# Rattus norvegicus RGD1565536 – similar to hypothetical protein

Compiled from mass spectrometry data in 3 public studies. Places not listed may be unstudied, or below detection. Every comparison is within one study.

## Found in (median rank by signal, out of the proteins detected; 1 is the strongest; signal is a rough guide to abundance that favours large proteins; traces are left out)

  cardiomyocytes [rank 2300 of 5500 (1 study)]
  right ventricle [rank 3100 of 5300 (1 study)]
  left ventricle [rank 3400 of 5400 (1 study)]
  right atrium [rank 3800 of 5700 (1 study)]
  left atrium [rank 3900 of 5600 (1 study)]

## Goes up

  3 days of differentiation vs undifferentiated myoblasts [membrane-enriched fraction of rat L6 myoblast cell line differentiated into myotubes]: 1.4x (n=3)
  7-day myotubes vs undifferentiated myoblasts [membrane-enriched fraction of rat L6 myoblast cell line differentiated into myotubes]: 2.1x (n=3)